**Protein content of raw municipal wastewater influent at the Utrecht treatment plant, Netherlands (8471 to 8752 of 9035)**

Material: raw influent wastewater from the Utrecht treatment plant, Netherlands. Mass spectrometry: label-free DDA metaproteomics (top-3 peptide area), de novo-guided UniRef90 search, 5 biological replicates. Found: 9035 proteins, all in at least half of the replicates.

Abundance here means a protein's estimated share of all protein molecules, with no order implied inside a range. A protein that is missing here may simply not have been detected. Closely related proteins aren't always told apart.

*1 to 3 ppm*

| id | protein | matched species |
| --- | --- | --- |
| A0A011SIE1 | Large ribosomal subunit protein uL11 |  |
| A0A0E0JP10 | Cupin type-1 domain-containing protein | Oryza punctata |
| A0A0E0L7D6 | Starch synthase chloroplastic/amyloplastic | Oryza punctata |
| A0A0E2GPC2 | Long-chain-fatty-acid--CoA ligase |  |
| A0A0J1G0R1 | Small ribosomal subunit protein uS7 |  |
| A0A0V0PY30 | Amino acid ABC transporter |  |
| A0A134C2B3 | Malate/L-lactate dehydrogenase |  |
| A0A139NSD1 | Multiple sugar ABC transporter ATP-binding protein |  |
| A0A1C5NV99 | Phosphoglycerate kinase |  |
| A0A1G5FV48 | Chaperonin GroEL |  |
| A0A1G8IFH3 | Flagellin |  |
| A0A1H3WD15 | Small ribosomal subunit protein uS3 |  |
| A0A1I5AKN8 | Flagellin |  |
| A0A1L8P4C6 | Large ribosomal subunit protein uL11 |  |
| A0A1Q6FT29 | Phosphoenolpyruvate carboxykinase (ATP) |  |
| A0A1Q6FZ36 | S-adenosylmethionine synthase |  |
| A0A1Y4A8P2 | Small ribosomal subunit protein uS3 |  |
| A0A1Y4HUU4 | Pseudouridine synthase |  |
| A0A2A4V2L4 | Ketol-acid reductoisomerase (NADP(+)) |  |
| A0A2G2G164 | Peroxidase |  |
| A0A2S0QU27 | Chaperonin GroEL |  |
| A0A315D482 | Elongation factor Tu |  |
| A0A348N6I6 | Chaperonin GroEL |  |
| A0A348Y7W0 | Outer membrane protein beta-barrel domain-containing protein |  |
| A0A359MRV4 | Phosphoglycerate kinase |  |
| A0A366MQC4 | Large ribosomal subunit protein uL2 |  |
| A0A373NCN7 | Carbohydrate ABC transporter substrate-binding protein |  |
| A0A374FQX2 | Glycosidase |  |
| A0A3A9GUS7 | DNA-directed RNA polymerase subunit beta |  |
| A0A3D2IMG2 | NIF system FeS cluster assembly NifU N-terminal domain-containing protein |  |
| A0A3D4LQP3 | Flagellin |  |
| A0A3M8GGH8 | Malate dehydrogenase |  |
| A0A3Q7HGX8 | Actin | Solanum lycopersicum |
| A0A416G9Q0 | Chaperonin GroEL |  |
| A0A4Q0YZG2 | Thioredoxin |  |
| A0A4Q0Z4H3 | Thioredoxin |  |
| A0A4Q0ZWG4 | 2-methylisocitrate lyase |  |
| A0A4Q1A2X7 | Thioredoxin |  |
| A0A4Q1A7J1 | Nitrate reductase |  |
| A0A4Q5UWM0 | Chaperonin GroEL |  |
| A0A520H2C3 | histidine kinase |  |
| A0A5E7ZBN2 | Elongation factor Tu |  |
| A0A653JB96 | Elongation factor Tu |  |
| A0A6B1UDF0 | Uncharacterized protein |  |
| A0A6L9HK62 | Class II fructose-1 6-bisphosphate aldolase |  |
| A0A6N8UG95 | Enolase |  |
| A0A6P1KLN0 | Aconitate hydratase B |  |
| A0A7L8V4I5 | Nitrate reductase |  |
| A0A7T0PXH4 | Immunglobulin heavy chain variable region | Homo sapiens |
| A0A7U6KCQ2 | Formate acetyltransferase |  |
| A0A7U6QMU4 | Aldehyde dehydrogenase domain-containing protein |  |
| A0A7V7E7E2 | Small ribosomal subunit protein uS10 |  |
| A0A7X2NVM0 | Transporter substrate-binding domain-containing protein |  |
| A0A848FUS1 | Large ribosomal subunit protein bL12 |  |
| A0A928FMY1 | Glutamate dehydrogenase |  |
| A0A929VUW3 | Chaperonin GroEL |  |
| A0A940CLX4 | Elongation factor Tu |  |
| A0A940T6Z3 | Xylose isomerase |  |
| A0A945YAT9 | 60 kDa chaperonin |  |
| A0A953H5K9 | Glutamine synthetase |  |
| A0A959XYK5 | Molecular chaperone HtpG |  |
| A0A9D8S2T4 | Substrate-binding domain-containing protein |  |
| A0A9D9QTR1 | TonB-dependent receptor |  |
| A0A9D9VP29 | Glucose-6-phosphate isomerase |  |
| A0A9D9VP91 | ATP synthase subunit beta |  |
| A0A9E0GQY5 | Thiol peroxidase |  |
| A7UYI0 | Cell surface protein |  |
| AACT_0091 | TRAP transporter substrate binding protein DctP family | Arcobacter acticola |
| acnB | Aconitate hydratase B | Nostoc edaphicum |
| Arnit_2921 | Flagellin | Arcobacter nitrofigilis |
| AS359_04180 | Porin domain-containing protein | Comamonas kerstersii |
| AX13_11835 | Large ribosomal subunit protein uL16 | Comamonas aquatica |
| BA195_09560 | Isocitrate dehydrogenase | Tenacibaculum soleae |
| BACDOR_01695 | Pyruvate flavodoxin/ferredoxin oxidoreductase pyrimidine binding domain-containing protein | Phocaeicola dorei |
| BHV80_07810 | Aminotransferase | Phocaeicola vulgatus |
| BN863_7580 | 2 3 4 5-tetrahydropyridine-2 6-dicarboxylate N-s uccinyltransferase | Formosa agariphila |
| braC8 | Leucine- isoleucine- valine- threonine- and alanine-binding protein | Hydrogenophaga pseudoflava |
| BVU_0979 | 2-oxoglutarate synthase subunit korA | Phocaeicola vulgatus |
| C3RA47 | 2-oxoacid:acceptor oxidoreductase alpha subunit |  |
| C9F09_19390 | Dihydrolipoyl dehydrogenase | Salmonella enterica |
| carB | Carbamoyl phosphate synthase large chain | Massilia horti |
| carB | Carbamoylphosphate synthase large subunit | Aliarcobacter skirrowii |
| carB | Carbamoyl phosphate synthase large chain | Oxalobacter aliiformigenes |
| CJ669_02970 | Campylo_MOMP domain-containing protein | Aliarcobacter cryaerophilus |
| CLMAG_03660 | CO-methylating acetyl-CoA synthase | Clostridium magnum |
| CRV07_01850 | Band 7 domain-containing protein | Halarcobacter ebronensis |
| CURHAP_LOCUS24091 | Glyceraldehyde-3-phosphate dehydrogenase | Prunus armeniaca |
| D3H55_01500 | Flagellin | Bacillus salacetis |
| DFP89_10613 | Amino acid ABC transporter substrate-binding protein (PAAT family) | Paracoccus lutimaris |
| DKFZp686G21220 | Uncharacterized protein DKFZp686G21220 | Homo sapiens |
| DSL99_2356 | TonB-linked SusC/RagA family outer membrane protein | Leeuwenhoekiella marinoflava |
| DW703_15575 | Flagellin | Agathobacter rectalis |
| DWW08_15160 | Pseudouridine synthase | Bacteroides fragilis |
| DXA27_17590 | Pseudouridine synthase | Bacteroides fragilis |
| EAH82_17450 | histidine kinase | Variovorax guangxiensis |
| EM848_00255 | Probable phosphoketolase | Bifidobacterium vespertilionis |
| ETQ85_21655 | OmpA family protein | Zoogloea oleivorans |
| EXN75_10120 | SusC/RagA family TonB-linked outer membrane protein | Segatella hominis |
| F960_02847 | DNA-binding protein HU-beta | Acinetobacter gerneri |
| F994_00396 | OmpW family protein | Acinetobacter bohemicus |
| fba | Fructose-1 6-bisphosphate aldolase class II | Alloprevotella tannerae |
| fba_1 | Fructose-bisphosphate aldolase | Anaerostipes hadrus |
| fdhA | Formate dehydrogenase N alpha subunit selenocysteine-containing | Arcobacter acticola |
| flgE2 | Flagellar hook protein epsilonproteobacterial variant | Aliarcobacter trophiarum |
| fusA | Elongation factor G | Uruburuella suis |
| fusA | Elongation factor G | Sphingorhabdus lutea |
| fusA | Elongation factor G | Psychrobacter arcticus |
| G3QZG0 | Keratin type I cytoskeletal 17 | Gorilla gorilla |
| gap | Glyceraldehyde-3-phosphate dehydrogenase | Wujia chipingensis |
| gap | Glyceraldehyde-3-phosphate dehydrogenase | Leptotrichia hofstadii |
| GBSS1 | Starch synthase chloroplastic/amyloplastic | Oryza sativa |
| gdhA | Glutamate dehydrogenase | Anaerobutyricum hallii |
| GL284_06825 | Transporter substrate-binding domain-containing protein | Paracoccus shanxieyensis |
| GL286_09255 | Transporter substrate-binding domain-containing protein | Paracoccus aestuariivivens |
| groEL | Chaperonin GroEL | Pseudomonas flexibilis |
| GT728_12625 | Methylenetetrahydrofolate reductase | Blautia wexlerae |
| H9791_05915 | Pseudouridine synthase | Candidatus Bacteroides intestinipullorum |
| H9807_00195 | Pseudouridine synthase | Candidatus Bacteroides merdavium |
| H9819_08380 | Pseudouridine synthase | Candidatus Bacteroides merdipullorum |
| HBD | Hemoglobin subunit delta | Homo sapiens |
| HMPREF1068_03914 | Pseudouridine synthase | Bacteroides nordii |
| HMPREF1071_04478 | Pseudouridine synthase | Bacteroides salyersiae |
| HMPREF1534_03409 | 2-oxoacid:acceptor oxidoreductase alpha subunit | Phocaeicola massiliensis |
| HMPREF3233_01731 | B12 binding domain protein | Veillonella atypica |
| HNR59_000924 | Catalase | Aquamicrobium lusatiense |
| htpG | Molecular chaperone HtpG | Haloflavibacter putidus |
| IAA06_15270 | Elongation factor Tu | Candidatus Blautia faecavium |
| IC63_08220 | Amino acid ABC transporter | Paracoccus sphaerophysae |
| IQ24_01133 | Polar amino acid transport system substrate-binding protein | Paracoccus sulfuroxidans |
| IT41_01165 | Amino acid ABC transporter | Paracoccus halophilus |
| IW19_04445 | Cell envelope biogenesis protein OmpA | Flavobacterium reichenbachii |
| J1M35_01420 | PhoX family phosphatase | Ottowia testudinis |
| JCM7686_pAMI6p058 | ABC-type amino acid transport/signal transduction systems periplasmic component | Paracoccus aminophilus |
| JI739_17125 | Branched-chain amino acid ABC transporter substrate-binding protein | Ramlibacter aurantiacus |
| LDHA | L-lactate dehydrogenase A chain | Homo sapiens |
| lpdA_1 | Dihydrolipoyl dehydrogenase | Raoultella planticola |
| lpd_1 | Dihydrolipoamide dehydrogenase | Enterobacter asburiae |
| mdh | Malate dehydrogenase | Psychrobacter pasteurii |
| mdh_2 | Iron-containing alcohol dehydrogenase | Lysinibacillus capsici |
| MMF98_02475 | Chemotaxis protein CheA | Variovorax terrae |
| MYH7 | Myosin-7 | Homo sapiens |
| N0AKG9 | Elongation factor Tu |  |
| NCTC10588_03819 | Retaining alpha-galactosidase | Elizabethkingia anophelis |
| ndk | Nucleoside diphosphate kinase | Pseudomonas fluorescens |
| ompA | Outer membrane protein omp38 | Acinetobacter courvalinii |
| Os12g0269200 | Prolamin PPROL 17D | Oryza sativa |
| pckA | Phosphoenolpyruvate carboxykinase (ATP) | Flavobacterium macacae |
| pckA | Phosphoenolpyruvate carboxykinase (ATP) | Kaistella carnis |
| pckA | Phosphoenolpyruvate carboxykinase (ATP) | Salmonella typhimurium |
| pckA | Phosphoenolpyruvate carboxykinase (ATP) | Pseudoprevotella muciniphila |
| pckG | Phosphoenolpyruvate carboxykinase | Prescottella equi |
| pflB | Formate acetyltransferase | Blautia wexlerae |
| PGB34_03330 | Hpt domain-containing protein | Xenophilus arseniciresistens |
| pgk | Phosphoglycerate kinase | Roseburia porci |
| Prede_2296 | TonB-linked outer membrane protein SusC/RagA family | Prevotella dentalis |
| PRUPE_3G300600 | Glyceraldehyde-3-phosphate dehydrogenase | Prunus persica |
| pta | Phosphate acetyltransferase | Blautia obeum |
| purL | Phosphoribosylformylglycinamidine synthase | Acinetobacter gerneri |
| Q84UI1 | Allergen Len c 1.0101 | Lens culinaris |
| QNN11_02775 | Cell surface protein | Phocaeicola dorei |
| R5BCG7 | Pyruvate-flavodoxin oxidoreductase |  |
| R5YAR5 | Flagellin |  |
| R6AAN0 | Putative S-layer y domain protein |  |
| R6T5S0 | Elongation factor Tu |  |
| R6V6M3 | Small ribosomal subunit protein uS11 |  |
| R6VX16 | NifU-like domain-containing protein |  |
| R7IYT2 | Flagellin |  |
| R9KJ88 | NIF system FeS cluster assembly NifU N-terminal domain-containing protein |  |
| rluB | Pseudouridine synthase | Bacteroides fragilis |
| RO1_19740 | Flagellin | Roseburia intestinalis |
| rplA | Large ribosomal subunit protein uL1 | Acinetobacter bouvetii |
| rplA | Large ribosomal subunit protein uL1 | Kordia algicida |
| rplB | Large ribosomal subunit protein uL2 | Flavobacterium psychrophilum |
| rplB | Large ribosomal subunit protein uL2 | Tolumonas auensis |
| rplI | Large ribosomal subunit protein bL9 | Brachymonas denitrificans |
| rplI | Large ribosomal subunit protein bL9 | Cloacibacterium normanense |
| rpoC | DNA-directed RNA polymerase subunit beta' | Carnobacterium inhibens |
| rpsC | Small ribosomal subunit protein uS3 | Noviherbaspirillum galbum |
| rpsE | Small ribosomal subunit protein uS5 | Streptococcus mutans |
| rpsH | Small ribosomal subunit protein uS8 | Tolumonas auensis |
| SAMN04488096_10967 | TonB-linked outer membrane protein SusC/RagA family | Mesonia phycicola |
| SAMN04489859_100341 | Amino acid ABC transporter substrate-binding protein PAAT family | Paracoccus alcaliphilus |
| SAMN05192589_11489 | Cell surface protein | Paracidovorax valerianellae |
| SAMN05444337_2655 | 30S ribosomal protein S1 | Flavobacterium haoranii |
| SF1105 | PTS system glucose-specific EIICB component | Photobacterium profundum |
| thiG | Thiazole synthase | Segatella copri |
| tig | Trigger factor | Candidatus Blautia gallistercoris |
| tmpC | Membrane lipoprotein TmpC | Jeotgalibaca dankookensis |
| tpiA | Triosephosphate isomerase | Streptococcus suis |
| tsf | Elongation factor Ts | Streptococcus suis |
| tuf | Elongation factor Tu | Halolactibacillus miurensis |
| tuf | Elongation factor Tu | Nocardia farcinica |
| tuf | Elongation factor Tu | Neobacillus bataviensis |
| typA | Large ribosomal subunit assembly factor BipA | Cecembia lonarensis |
| U2SL31 | Elongation factor Tu |  |
| UniRef100_UPI00067F9D91 | glutamate--ammonia ligase |  |
| UniRef100_UPI00112EFDAE | DNA-directed RNA polymerase subunit beta |  |
| UniRef100_UPI00163A9DA3 | maltoporin |  |
| UniRef100_UPI00189A8978 | 2-oxoacid:acceptor oxidoreductase subunit alpha |  |
| UniRef100_UPI001B24B629 | 2-oxoacid:acceptor oxidoreductase subunit alpha |  |
| UniRef100_UPI001B4248C3 | TonB-dependent receptor |  |
| UniRef100_UPI002589F5C2 | flagellin |  |
| UniRef100_UPI0028409DB2 | phosphoenolpyruvate carboxykinase (ATP) |  |
| UniRef90_UPI00036DEEBC | 2 3 4 5-tetrahydropyridine-2 6-dicarboxylate N-succinyltransferase |  |
| UniRef90_UPI0003F87D30 | NADH peroxidase |  |
| UniRef90_UPI000411ACA6 | flagellin |  |
| UniRef90_UPI0006670B95 | 50S ribosomal protein L15 |  |
| UniRef90_UPI0007753B67 | granule-bound starch synthase 1 chloroplastic/amyloplastic isoform X1 |  |
| UniRef90_UPI0009AE5223 | NAD(P)/FAD-dependent oxidoreductase |  |
| UniRef90_UPI000AC79539 | thiol peroxidase |  |
| UniRef90_UPI000AFFCD75 | glycoside hydrolase family 48 protein |  |
| UniRef90_UPI000E0B3094 | bifunctional aconitate hydratase 2/2-methylisocitrate dehydratase |  |
| UniRef90_UPI0011A601AF | DNA-directed RNA polymerase subunit beta' |  |
| UniRef90_UPI0013D33C12 | pseudouridine synthase |  |
| UniRef90_UPI0013D3D903 | pseudouridine synthase |  |
| UniRef90_UPI001556AB0F | phosphopyruvate hydratase |  |
| UniRef90_UPI00167C0BB9 | DNA-directed RNA polymerase subunit beta' |  |
| UniRef90_UPI001682A1B2 | pyruvate:ferredoxin (flavodoxin) oxidoreductase |  |
| UniRef90_UPI001BE79028 | Hpt domain-containing protein |  |
| UniRef90_UPI001C47123F | DUF5114 domain-containing protein |  |
| UniRef90_UPI001E2E8832 | serine hydroxymethyltransferase |  |
| UniRef90_UPI001EDF20C2 | trigger factor |  |
| UniRef90_UPI001EF17314 | TonB-dependent receptor |  |
| UniRef90_UPI001F1AEF83 | pyruvate phosphate dikinase |  |
| UniRef90_UPI001FAC32DE | methylenetetrahydrofolate reductase |  |
| UniRef90_UPI001FAF979B | fumarate hydratase |  |
| UniRef90_UPI001FB05750 | methylenetetrahydrofolate reductase |  |
| UniRef90_UPI0022840FB9 | Hsp70 family protein |  |
| UniRef90_UPI0023500642 | transporter substrate-binding domain-containing protein |  |
| UniRef90_UPI00235CD317 | elongation factor Tu |  |
| UniRef90_UPI0023D2BE32 | pseudouridine synthase |  |
| UniRef90_UPI0023E80D4E | transporter substrate-binding domain-containing protein |  |
| UniRef90_UPI00241E8C45 | substrate-binding domain-containing protein |  |
| UniRef90_UPI0024459A3E | mucin-2 |  |
| UniRef90_UPI002490774F | pyruvate:ferredoxin (flavodoxin) oxidoreductase |  |
| UniRef90_UPI00257832F2 | Hpt domain-containing protein |  |
| UniRef90_UPI002589F5C2 | flagellin |  |
| UniRef90_UPI0025BCA8FE | citrate/2-methylcitrate synthase |  |
| UniRef90_UPI0025D9DC20 | pyruvate phosphate dikinase |  |
| UniRef90_UPI0025F4918A | transporter substrate-binding domain-containing protein |  |
| UniRef90_UPI00260585B7 | pseudouridine synthase |  |
| UniRef90_UPI002606861C | S-layer homology domain-containing protein |  |
| UniRef90_UPI00261D2B36 | OmpA family protein |  |
| UniRef90_UPI002624C1FD | flagellin |  |
| UniRef90_UPI00264E4669 | Hpt domain-containing protein |  |
| UniRef90_UPI002665976B | hypothetical protein |  |
| UniRef90_UPI00273EF471 | DNA-directed RNA polymerase subunit beta' |  |
| UniRef90_UPI00278A227A | porin |  |
| UniRef90_UPI002864775C | Hpt domain-containing protein |  |
| UniRef90_UPI00289C746D | trimeric porin PorB |  |
| UniRef90_UPI0028EA8A75 | elongation factor Tu |  |
| UniRef90_UPI00293FBDCF | S-layer homology domain-containing protein |  |
| UniRef90_UPI002BCABA5B | TAT-dependent nitrous-oxide reductase |  |
| UniRef90_UPI002C4C2413 | isocitrate lyase |  |
| UniRef90_UPI002FDD145E | flagellin |  |
| UniRef90_UPI003013C0B7 | phosphopyruvate hydratase |  |
| waxy | Starch synthase chloroplastic/amyloplastic | Oryza rufipogon |
| wx | Starch synthase chloroplastic/amyloplastic | Oryza barthii |

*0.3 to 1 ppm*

| id | name | matched species |
| --- | --- | --- |
| A0A1R4J8G1 | Sensory subunit of low CO2-induced protein complex putative |  |
| A0A1Y0N418 | Membrane lipoprotein TmpC |  |
| A0A1Y3QL44 | Elongation factor Tu |  |
| A0A2N0ZTS3 | Beta-Ig-H3/fasciclin |  |
| A0A353PZQ4 | Glutamate synthase (NADPH) homotetrameric |  |
| A0A3D1HUE0 | Large ribosomal subunit protein bL12 |  |
| A0A7S5BYC7 | IGH c189_heavy_IGHV3-30_IGHD1-26_IGHJ4 | Homo sapiens |
| A0A812IVD2 | Large ribosomal subunit protein uL18c |  |
| C3729_12730 | OmpA-like domain-containing protein | Cloacibacterium normanense |
| DFP82_10931 | Putative surface protein with fasciclin (FAS1) repeats | Psychrobacter fozii |
| DFR44_10195 | Aconitate hydratase B | Hydromonas duriensis |
| eno | Enolase | Galliscardovia ingluviei |
| EXU28_05175 | DcaP-like protein | Acinetobacter wuhouensis |
| gltD_2 | Glutamate synthase | Clostridium luticellarii |
| IGHV3-35 | Probable non-functional immunoglobulin heavy variable 3-35 | Homo sapiens |
| R7QZF4 | Rubrerythrin |  |
| rpsS | Small ribosomal subunit protein uS19 | Niallia circulans |
| SUBVAR_04396 | Electron transfer flavoprotein small subunit | Subdoligranulum variabile |
| tuf | Elongation factor Tu | Oribacterium sinus |
| UniRef100_UPI0013D02531 | type I glyceraldehyde-3-phosphate dehydrogenase |  |
| UniRef90_UPI0018CD0EA3 | fasciclin domain-containing protein |  |
| UniRef90_UPI00191B21FF | fasciclin domain-containing protein |  |
| UniRef90_UPI00273AAEDF | fasciclin domain-containing protein |  |
| UniRef90_UPI0028DBF83B | flagellin |  |